Erp29 (Endoplasmic reticulum resident protein 29) in Rattus norvegicus

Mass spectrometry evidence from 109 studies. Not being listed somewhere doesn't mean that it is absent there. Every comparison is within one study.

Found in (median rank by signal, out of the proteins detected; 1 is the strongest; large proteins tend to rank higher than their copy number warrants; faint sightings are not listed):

  INS-1 832/13 cells | rank 80 of 3200 (1 study)
  INS-1E cells | rank 170 of 6300 (2 studies, 97 to 230)
  cerebellum molecular layer | rank 220 of 5100 (1 study)
  spleen | rank 180 of 2600 (1 study)
  cerebellar white matter | rank 260 of 4900 (1 study)
  INS-1 cells | rank 290 of 5000 (1 study)
  Sertoli cells | rank 280 of 4400 (1 study)
  spermatocytes | rank 320 of 4300 (1 study)
  bone marrow mesenchymal stromal cells | rank 420 of 7300 (1 study)
  oligodendrocyte precursor cells | rank 310 of 3400 (1 study)
  prostate | rank 330 of 3900 (1 study)
  testis | rank 300 of 3000 (4 studies, 140 to 430)
  atrial cardiomyocytes | rank 410 of 4400 (1 study)
  kidney tubules | rank 480 of 5900 (1 study)
  cultured neuronal cells | rank 500 of 6300 (1 study)
  spermatids | rank 420 of 4200 (1 study)
  medial prefrontal cortex | rank 440 of 4500 (1 study)
  glomerulus | rank 520 of 6200 (1 study)
  trigeminal ganglion | rank 470 of 4800 (1 study)
  spinal cord | rank 480 of 4900 (5 studies, 21 to 2000)
  lung | rank 500 of 5100 (3 studies, 280 to 650)
  submandibular gland | rank 530 of 4700 (1 study)
  visual cortex | rank 340 of 1900 (1 study)
  cerebral cortex | rank 490 of 3900 (1 study)
  astrocytes | rank 380 of 2200 (2 studies, 330 to 420)
  cardiac fibroblasts | rank 430 of 2800 (1 study)
  cardiomyocytes | rank 490 of 3500 (4 studies, 400 to 600)
  PC12 cells | rank 500 of 3700 (2 studies, 160 to 840)
  RCS cells | rank 510 of 3400 (1 study)
  NR8383 cells | rank 550 of 3700 (2 studies, 480 to 620)
  liver | rank 530 of 3300 (13 studies, middle half 420 to 680)
  cortical neurons | rank 570 of 3300 (2 studies, 500 to 640)
  kidney | rank 570 of 2900 (5 studies, 380 to 790)
  liver microtissues | rank 320 of 880 (1 study)
  primary hepatocytes | rank 500 of 2200 (1 study)
  nucleus accumbens | rank 830 of 5900 (2 studies, 820 to 840)
  medial amygdala | rank 730 of 4500 (1 study)
  lateral septum | rank 680 of 3800 (1 study)
  cochlea | rank 530 of 2000 (1 study)
  brain | rank 660 of 3000 (8 studies, middle half 570 to 760)
  ovary | rank 600 of 2400 (1 study)
  NR8383 macrophages | rank 470 of 1300 (1 study)
  C6 cells | rank 490 of 1300 (1 study)
  hippocampus | rank 870 of 4200 (10 studies, middle half 780 to 980)
  frontal cortex | rank 1000 of 5800 (2 studies, 860 to 1200)
  neocortex | rank 810 of 3300 (1 study)
  cardiomyocyte-neuron co-culture | rank 800 of 2500 (1 study)
  heart primordium | rank 1400 of 7200 (1 study)
  spinal dorsal horn | rank 720 of 1700 (1 study)
  primitive heart tube | rank 1500 of 7100 (1 study)
  heart | rank 1100 of 4100 (10 studies, middle half 760 to 1400)
  neurointermediate lobe of pituitary | rank 1500 of 7400 (2 studies, 1500 to 1600)
  blood | rank 690 of 1400 (1 study)
  colon | rank 810 of 1800 (1 study)
  skeletal muscle | rank 970 of 2600 (2 studies, 820 to 1100)
  heart ventricle | rank 880 of 2100 (1 study)
  thymus | rank 1300 of 3800 (1 study)
  left atrium | rank 1600 of 5600 (1 study)
  right atrium | rank 1700 of 5700 (1 study)
  heart left ventricle | rank 1400 of 3300 (4 studies, 840 to 1700)
  right ventricle | rank 1900 of 5300 (1 study)
  left ventricle | rank 2200 of 5400 (1 study)

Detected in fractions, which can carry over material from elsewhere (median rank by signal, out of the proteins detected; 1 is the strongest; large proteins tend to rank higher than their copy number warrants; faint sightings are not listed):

  INS-1E cells, membranes | rank 120 of 9300 (1 study)
  cardiomyocytes, membranes and myofilaments | rank 200 of 1500 (1 study)
  liver, microsomes | rank 400 of 5400 (1 study)
  frontal cortex, synaptosomes | rank 610 of 6700 (1 study)
  hippocampus, synaptoneurosomes | rank 540 of 3800 (1 study)
  INS-1E cells, nucleus | rank 860 of 9300 (1 study)
  hippocampus, synaptosomes | rank 460 of 2100 (1 study)
  striatum, membranes | rank 530 of 2400 (1 study)
  prefrontal cortex, synaptosomes | rank 460 of 1800 (1 study)
  brain, synaptic vesicles | rank 710 of 3200 (1 study)
  right ventricle, mitochondria | rank 670 of 2500 (1 study)
  L6 myoblasts, membranes | rank 1700 of 6200 (1 study)

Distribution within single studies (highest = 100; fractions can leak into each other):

  liver 100, testis 86, spleen 70, lung 52, down to skeletal muscle 11
  testis 100, lung 59, kidney 47, skeletal muscle 22
  fractions of INS-1E cells: membranes 100, whole 50, nucleus 21, cytoplasm 3

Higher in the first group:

  bile acid diet (1% w/w, 10 days) vs control diet [colonic epithelial cells isolated from male Wistar Munich rats]: 1.3× (n=5)
  pork protein diet vs casein diet [liver of male Sprague-Dawley rats]: 1.5× (n=10)
  ATG5 knockout vs wild type [rat PC12 cells (total cell lysate)]: 2.5× (n=3)

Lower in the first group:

  angiotumoroid (tumor cells plus microvascular fragments) vs tumor cell spheroid [angiotumoroids of primary rat breast tumor cells co-cultured with adipose-derived microvascular fragments in low-attachment culture vs spheroids of primary rat breast tumor cells grown in low-attachment culture]: 1.6× (n=4)
  angiotumoroid (tumor cells plus microvascular fragments) vs microvascular fragment spheroid [angiotumoroids of primary rat breast tumor cells co-cultured with adipose-derived microvascular fragments in low-attachment culture vs spheroids of rat adipose-derived microvascular fragments grown in low-attachment culture]: 1.6× (n=4)
  thapsigargin 200 nM (16 h) vs untreated [rat INS-1E insulinoma cells]: 3.3× (n=2)
  thapsigargin 200 nM (24 h) vs untreated [rat INS-1E insulinoma cells]: 4.1× (n=2)

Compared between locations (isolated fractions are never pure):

  synaptic vesicle fraction vs synaptosome fraction [Rattus norvegicus brain]: 2.8× lower (n=3)
  cytoplasm vs total lysate [Rattus norvegicus INS-1E cells]: 19× lower (n=3)
  membrane fraction vs total lysate [Rattus norvegicus INS-1E cells]: 1.6× higher (n=3)
  nucleus vs total lysate [Rattus norvegicus INS-1E cells]: 2.6× lower (n=3)
  left atrium vs left ventricle [heart tissue of rats]: 1.6× higher (n=3)
  liver vs brain [Rattus norvegicus]: 2.5× higher (n=8, technical repeats)
  skeletal muscle vs liver, both fresh frozen [Rattus norvegicus]: 8.2× lower (n=4)
  leg muscle vs kidney [Rattus norvegicus]: 1.9× lower (n=4)
  testis vs kidney [Rattus norvegicus]: 2.2× higher (n=4)